# Homo sapiens ACP1 – Low molecular weight phosphotyrosine protein phosphatase (entries 1 to 255 of 1022)

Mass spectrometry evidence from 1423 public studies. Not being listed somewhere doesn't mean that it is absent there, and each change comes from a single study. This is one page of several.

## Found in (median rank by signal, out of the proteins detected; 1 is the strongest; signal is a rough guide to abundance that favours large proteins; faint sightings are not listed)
• thyroid — no. 77 of 1900 (1 study)
• VL-17A cells — no. 160 of 6100 (1 study)
• MFM223 and MDA-MB-231 cells — no. 180 of 6900 (1 study)
• blood — no. 78 of 950 (3 studies, 29 to 620)
• HEK293A cells — no. 170 of 4400 (1 study)
• lymphoma cell lines — no. 280 of 9100 (1 study)
• MAST109 cells — no. 280 of 8700 (1 study)
• vertebra — no. 230 of 5700 (1 study)
• iPSC-derived dopaminergic neurons — no. 290 of 8800 (1 study)
• QBI-293 cells — no. 260 of 7000 (1 study)
• KCNR cells — no. 320 of 8700 (1 study)
• pelvis bone marrow — no. 260 of 5500 (1 study)
• brain organoids (Homo sapiens with Oropouche virus) — no. 260 of 5200 (1 study)
• skull — no. 240 of 4200 (2 studies, 190 to 290)
• skull bone marrow — no. 260 of 4300 (1 study)
• pelvis — no. 290 of 5400 (1 study)
• IMR-90 cells — no. 350 of 7500 (1 study)
• colorectal adenoma — no. 310 of 5200 (2 studies, 260 to 360)
• medulloblastoma tumor — no. 400 of 8300 (1 study)
• Purkinje cells — no. 270 of 3400 (1 study)
• Mast97 cells — no. 440 of 8700 (1 study)
• aortic smooth muscle cells — no. 350 of 5300 (1 study)
• H1299 cells — no. 420 of 7300 (3 studies, 280 to 1200)
• jejunal enteroids — no. 420 of 6700 (1 study)
• NIH:OVCAR-3 cells — no. 360 of 4900 (1 study)
• teratoma — no. 310 of 3400 (1 study)
• OVSAHO cells — no. 370 of 5000 (1 study)
• red blood cells — no. 120 of 480 (8 studies, middle half 110 to 140)
• MOLM-13 cells — no. 420 of 5800 (3 studies, 380 to 1300)
• ES-2 cells — no. 380 of 4800 (1 study)
• H441 cells — no. 480 of 7700 (2 studies, 440 to 530)
• iPSC-derived midbrain dopaminergic neurons — no. 460 of 6800 (2 studies, 130 to 800)
• reticulocytes — no. 190 of 1200 (1 study)
• ventricular zone — no. 290 of 2600 (1 study)
• medulloblastoma — no. 500 of 7700 (2 studies, 380 to 610)
• MEG-01 cells — no. 490 of 7300 (2 studies, 470 to 520)
• trophectoderm-like cells — no. 550 of 8600 (1 study)
• telencephalic organoids — no. 460 of 5900 (1 study)
• thrombus — no. 290 of 2300 (1 study)
• IGROV1 cells — no. 430 of 5200 (1 study)
• vertebra bone marrow — no. 440 of 5400 (1 study)
• LPS141 cells — no. 500 of 6600 (1 study)
• motor cortex — no. 340 of 3000 (1 study)
• A2780 cells — no. 480 of 6100 (4 studies, 400 to 600)
• HMy2.C1R cells — no. 540 of 7700 (1 study)
• double-positive cells — no. 470 of 5800 (1 study)
• SK-BR-3 cells — no. 460 of 5600 (3 studies, 220 to 3500)
• HD-MB03 cells — no. 410 of 4300 (2 studies, 400 to 420)
• neurons — no. 480 of 5800 (1 study)
• HepAD38 cells — no. 420 of 4400 (1 study)
• AMO-1 cells — no. 420 of 3900 (2 studies, 400 to 440)
• lung endothelial cells — no. 620 of 8500 (1 study)
• HEK293 Flp-In cells — no. 620 of 8400 (1 study)
• PSN1 cells — no. 640 of 8900 (1 study)
• skeletal muscle organoids — no. 210 of 920 (1 study)
• blood outgrowth endothelial cells — no. 620 of 8300 (1 study)
• liver endothelial cells — no. 630 of 8400 (1 study)
• CaOV3 cells — no. 490 of 5000 (1 study)
• mobilized peripheral blood CD34+ cells — no. 640 of 8300 (1 study)
• BeWo b30 cells — no. 450 of 4000 (1 study)
• neural stem cells — no. 650 of 8400 (2 studies, 440 to 860)
• kidney endothelial cells — no. 670 of 8500 (1 study)
• neural stem cell spheroids — no. 370 of 2600 (1 study)
• HEL cells — no. 540 of 5500 (1 study)
• iPSC-derived cardiomyocyte differentiation culture — no. 490 of 4400 (1 study)
• transplanted colon organoids — no. 510 of 4700 (1 study)
• brain endothelial cells — no. 700 of 8500 (1 study)
• leukemic stem/progenitor cells — no. 670 of 7800 (1 study)
• pluripotent stem cells — no. 570 of 5600 (1 study)
• cardiac endothelial cells — no. 710 of 8400 (1 study)
• LUHMES cells — no. 530 of 4700 (2 studies, 290 to 770)
• AML cells — no. 600 of 6000 (3 studies, 490 to 990)
• stratum corneum — no. 460 of 3500 (1 study)
• liver metastasis — no. 650 of 7000 (1 study)
• OVCAR-3 cells — no. 660 of 7300 (3 studies, 510 to 3300)
• SK-MEL-2 cells — no. 630 of 6600 (1 study)
• melanoma — no. 670 of 7300 (3 studies, 560 to 2600)
• DAOY cells — no. 600 of 5900 (2 studies, 290 to 920)
• colon goblet cells — no. 640 of 6800 (1 study)
• HCT-15 cells — no. 610 of 5900 (2 studies, 160 to 1000)
• HepG2 cells — no. 620 of 5800 (21 studies, middle half 360 to 1000)
• A375R cells — no. 610 of 5600 (1 study)
• intervertebral disc — no. 300 of 1400 (1 study)
• NT2-D1 cells — no. 560 of 4800 (1 study)
• air-liquid interface bronchial epithelial cultures (Homo sapiens with Rhinovirus C) — no. 360 of 1900 (1 study)
• CHLA-266 cells — no. 430 of 2700 (1 study)
• exocrine pancreas — no. 620 of 5800 (2 studies, 450 to 790)
• KURAMOCHI cells — no. 580 of 5100 (1 study)
• microglia — no. 700 of 7200 (1 study)
• LP-1 cells — no. 740 of 8100 (1 study)
• RERF-LC-KJ cells — no. 470 of 3300 (1 study)
• neural progenitor cells — no. 520 of 4000 (6 studies, 300 to 1300)
• jejunal enterocytes — no. 650 of 6200 (1 study)
• cortical plate — no. 420 of 2600 (1 study)
• SH-SY5Y cells — no. 700 of 7100 (15 studies, middle half 400 to 1000)
• meninges — no. 440 of 2800 (2 studies, 260 to 620)
• drain fluid — no. 320 of 1500 (1 study)
• Flp-In T-REx 293 cells — no. 770 of 8300 (1 study)
• interventricular septum — no. 630 of 5400 (1 study)
• Jurkat cells — no. 640 of 5600 (19 studies, middle half 400 to 1000)
• T-REx-293 cells — no. 720 of 7100 (2 studies)
• endothelial colony forming cells — no. 780 of 8300 (1 study)
• Merkel cell carcinoma xenograft tumor (Homo sapiens with Mus musculus) — no. 890 of 11000 (1 study)
• neuroepithelial stem cells — no. 490 of 3200 (1 study)
• infected red blood cells (Plasmodium falciparum with Homo sapiens) — no. 380 of 1900 (1 study)
• Flp-In 293 cells — no. 760 of 7700 (1 study)
• lung adenocarcinoma — no. 610 of 4800 (2 studies, 570 to 660)
• substantia nigra — no. 610 of 4800 (3 studies, 410 to 1200)
• HEK293T cells (Homo sapiens with Human immunodeficiency virus 1) — no. 260 of 890 (1 study)
• DU145 cells — no. 700 of 6200 (2 studies, 440 to 960)
• B-ALL cells — no. 380 of 1800 (1 study)
• jejunal mucosa — no. 720 of 6400 (1 study)
• differentiated neurons — no. 510 of 3200 (1 study)
• SW480 cells — no. 730 of 6500 (9 studies, middle half 650 to 1000)
• imBMEP-A cells — no. 540 of 3500 (1 study)
• anterior lens capsule — no. 680 of 5500 (1 study)
• semen — no. 390 of 1800 (1 study)
• white matter — no. 550 of 3600 (3 studies, 500 to 1700)
• Huh7 xenograft tumor (Homo sapiens with Mus musculus) — no. 610 of 4400 (1 study)
• RD cells — no. 810 of 7700 (2 studies, 210 to 1400)
• OPM-2 cells — no. 840 of 8100 (1 study)
• temporal lobe — no. 570 of 3800 (1 study)
• sperm — no. 540 of 3300 (8 studies, middle half 460 to 1100)
• JHOC-5 cells — no. 780 of 6900 (2 studies, 530 to 1000)
• cerebral organoids — no. 700 of 5400 (9 studies, middle half 400 to 1200)
• chronic lymphocytic leukemia cells — no. 590 of 3800 (3 studies, 280 to 1100)
• brainstem organoids — no. 530 of 3000 (1 study)
• OMM2.5 cells — no. 560 of 3400 (1 study)
• frontal lobe — no. 530 of 3000 (1 study)
• skin organoid epidermis — no. 810 of 7100 (1 study)
• induced neurons — no. 750 of 5900 (5 studies, 360 to 1800)
• K562 cells — no. 760 of 5900 (23 studies, middle half 600 to 1700)
• Huh1 cells — no. 760 of 5900 (2 studies, 390 to 1100)
• LS180 cells — no. 1000 of 11000 (1 study)
• PL45 cells — no. 500 of 2500 (1 study)
• HEK293 cells — no. 730 of 5400 (53 studies, middle half 570 to 1200)
• patient-derived glioblastoma cells — no. 640 of 4100 (1 study)
• AGS cells — no. 720 of 5300 (3 studies, 380 to 770)
• SK-N-BE(2)-C cells — no. 690 of 4700 (1 study)
• EGI-1 cells — no. 770 of 5800 (1 study)
• MV4-11 cells — no. 810 of 6300 (6 studies, 440 to 1600)
• EA.hy926 cells — no. 900 of 7900 (2 studies, 870 to 930)
• MDA-MB-468 cells — no. 760 of 5600 (5 studies, 720 to 2800)
• A549-ACE2 cells (Homo sapiens with Severe acute respiratory syndrome-related coronavirus) — no. 770 of 5700 (1 study)
• SeAx cells — no. 600 of 3500 (1 study)
• NT2 cells — no. 800 of 6100 (2 studies, 750 to 850)
• SK-OV-3 cells — no. 600 of 3400 (6 studies, 440 to 1200)
• breast tumor — no. 620 of 3700 (8 studies, middle half 490 to 850)
• colon organoids — no. 600 of 3300 (3 studies, 420 to 1400)
• Caco-2 cells — no. 700 of 4500 (7 studies, 430 to 2300)
• mature monocyte-derived dendritic cells (Homo sapiens with human herpesvirus 1) — no. 640 of 3800 (1 study)
• PeTa cells — no. 630 of 3700 (1 study)
• skeletal muscle interstitial fluid — no. 210 of 380 (1 study)
• tear fluid — no. 550 of 2700 (6 studies, 390 to 1100)
• KM12C cells — no. 870 of 6800 (1 study)
• RS4;11 cells — no. 820 of 5800 (1 study)
• 22Rv1 cells — no. 760 of 5000 (8 studies, middle half 590 to 1100)
• blastocyst — no. 820 of 5800 (1 study)
• A549 cells (Homo sapiens with Influenza A virus) — no. 910 of 7100 (4 studies, 760 to 2800)
• trophoblast stem cells — no. 780 of 5200 (2 studies, 470 to 1100)
• hCMEC/D3 cells — no. 810 of 5500 (2 studies, 610 to 1000)
• 1321N1 cells — no. 1100 of 11000 (1 study)
• bronchoalveolar lavage fluid — no. 480 of 2000 (3 studies, 420 to 2900)
• NCI-H660 cells — no. 1100 of 9500 (1 study)
• LS1034 cells — no. 970 of 7900 (1 study)
• primary hepatocytes — no. 770 of 4900 (3 studies, 700 to 870)
• H9 embryonic stem cells — no. 740 of 4600 (1 study)
• 2-cell embryo — no. 860 of 6100 (1 study)
• HEK293T cells — no. 790 of 5100 (48 studies, middle half 540 to 1200)
• bone marrow reticulocytes — no. 460 of 1700 (1 study)
• pancreatic β-like cell spheroids — no. 540 of 2400 (1 study)
• mature monocyte-derived dendritic cells — no. 680 of 3800 (1 study)
• gingival fibroblasts (Homo sapiens with Human alphaherpesvirus 1) — no. 800 of 5200 (1 study)
• mature monocyte-derived dendritic cells (Homo sapiens with human herpesvirus 2) — no. 690 of 3800 (1 study)
• pancreatic cancer cell lines — no. 660 of 3500 (1 study)
• mural thrombus — no. 470 of 1700 (1 study)
• bone marrow — no. 700 of 3800 (2 studies)
• pancreatic ductal adenocarcinoma xenograft (Homo sapiens with Mus musculus) — no. 600 of 2800 (1 study)
• HCC827 cells — no. 760 of 4500 (2 studies, 670 to 840)
• SK-N-BE(2) cells — no. 920 of 6600 (2 studies, 290 to 1500)
• endometrium — no. 710 of 4000 (1 study)
• iPSC-derived podocytes — no. 660 of 3400 (1 study)
• monocyte-derived mature dendritic cells — no. 710 of 3900 (1 study)
• pheochromocytoma cells — no. 690 of 3600 (1 study)
• JeKo-1 cells — no. 850 of 5500 (1 study)
• adrenal gland — no. 910 of 6300 (3 studies, 680 to 1200)
• monocyte-derived mature dendritic cells (Homo sapiens with Human alphaherpesvirus 1) — no. 720 of 3900 (1 study)
• choroid plexus organoids — no. 910 of 6300 (1 study)
• tonsil — no. 810 of 5000 (1 study)
• differentiated SH-SY5Y cells — no. 420 of 1300 (1 study)
• germinal vesicle oocytes — no. 900 of 6000 (1 study)
• platelets — no. 650 of 3100 (7 studies, 380 to 1600)
• HGEK-16 gingival keratinocytes (Homo sapiens with Aggregatibacter aphrophilus with Aggregatibacter actinomycetemcomitans) — no. 670 of 3300 (1 study)
• cartilage chondrocytes — no. 650 of 3100 (1 study)
• HT-29 cells — no. 990 of 7100 (6 studies, 510 to 2600)
• KM12SM cells — no. 960 of 6700 (1 study)
• SW1463 cells — no. 1100 of 8600 (1 study)
• LN-229 cells — no. 630 of 2900 (1 study)
• induced pluripotent stem cells — no. 980 of 7000 (20 studies, middle half 750 to 1200)
• iPSC-derived microglia — no. 810 of 4800 (4 studies, 660 to 2800)
• tear fluid and conjunctival cells — no. 390 of 1100 (1 study)
• MM.1S cells — no. 890 of 5600 (8 studies, middle half 560 to 1400)
• iPSC-derived neurons — no. 970 of 6800 (6 studies, 430 to 1300)
• HMEC-1 cells — no. 680 of 3300 (1 study)
• seminal plasma — no. 330 of 780 (1 study)
• WM239A cells — no. 1000 of 7200 (1 study)
• T24 cells — no. 650 of 3000 (3 studies, 300 to 1800)
• SK-MEL-147 cells — no. 1100 of 8000 (1 study)
• cardiac organoids — no. 860 of 5200 (2 studies, 850 to 880)
• CD4+CCR6+ T cells — no. 840 of 5000 (1 study)
• A549 cells — no. 940 of 6200 (30 studies, middle half 660 to 1600)
• iPSC-derived midbrain progenitor cells — no. 970 of 6700 (1 study)
• hESC-derived organoids — no. 1000 of 7200 (1 study)
• SW620 cells — no. 850 of 5000 (6 studies, 470 to 1400)
• astrocytes — no. 760 of 4000 (3 studies, 700 to 2600)
• monocyte-derived mature dendritic cells (Homo sapiens with Human alphaherpesvirus 2) — no. 750 of 3900 (1 study)
• HGEK-16 gingival keratinocytes (Homo sapiens with Aggregatibacter aphrophilus) — no. 690 of 3300 (1 study)
• oral squamous cell carcinoma — no. 810 of 4600 (1 study)
• KG-1 cells — no. 930 of 6000 (1 study)
• PANC-1 and stellate cell co-culture — no. 560 of 2200 (1 study)
• MDA-MB-436 cells — no. 490 of 1600 (1 study)
• NCI-H292 cells — no. 540 of 2000 (1 study)
• iPSC-derived neural stem cells (Homo sapiens with Zika virus) — no. 470 of 1500 (1 study)
• MNT-1 cells — no. 920 of 5800 (2 studies, 510 to 1300)
• SUP-T1 cells — no. 630 of 2700 (2 studies, 370 to 890)
• dentate gyrus — no. 850 of 4900 (1 study)
• NCI-H2030 cells — no. 920 of 5600 (2 studies, 780 to 1100)
• LS174T cells — no. 840 of 4700 (2 studies, 770 to 920)
• NB4 cells — no. 860 of 4900 (2 studies, 800 to 920)
• HGEK-16 gingival keratinocytes (Homo sapiens with Aggregatibacter actinomycetemcomitans) — no. 710 of 3300 (1 study)
• A431 cells — no. 970 of 6200 (4 studies, 720 to 3700)
• left ventricle — no. 880 of 5000 (5 studies, 670 to 1400)
• intestinal organoid monolayers (Homo sapiens with microbial community) — no. 990 of 6300 (1 study)
• SNU-387 cells — no. 980 of 6300 (2 studies, 460 to 1500)
• stem cell-derived islets — no. 850 of 4700 (1 study)
• ChiPS4 cells — no. 770 of 3900 (1 study)
• HMC3 cells — no. 1100 of 8100 (2 studies, 1100 to 1200)
• A375 cells — no. 930 of 5500 (15 studies, middle half 750 to 1400)
• CD8+ CAR-T cells — no. 1000 of 6400 (1 study)
• C1R cells — no. 600 of 2200 (1 study)
• ocular surface — no. 510 of 1600 (1 study)
• HAP1 cells — no. 1100 of 7000 (12 studies, middle half 500 to 1800)
• glomeruli — no. 800 of 4000 (2 studies, 460 to 1100)
• cortical organoids — no. 880 of 4800 (5 studies, 460 to 1800)
• kidney organoids — no. 790 of 3800 (2 studies, 360 to 1200)
• BLM cells — no. 1100 of 7700 (1 study)
• dermal fibroblasts — no. 970 of 5700 (9 studies, middle half 930 to 1700)
• naive T cells — no. 940 of 5400 (1 study)
• BEAS-2B cells — no. 920 of 5100 (2 studies, 660 to 1200)
• HGEK-16 gingival keratinocytes — no. 710 of 3100 (1 study)
• Huh7 cells — no. 1100 of 7200 (11 studies, middle half 650 to 1900)
• low-grade serous ovarian carcinoma cell lines — no. 950 of 5500 (1 study)
• iPSC-derived macrophages — no. 870 of 4500 (4 studies, 500 to 970)
• LGG275 astrocytoma cells — no. 940 of 5300 (1 study)
• MCF-7 cells — no. 850 of 4200 (35 studies, middle half 580 to 1100)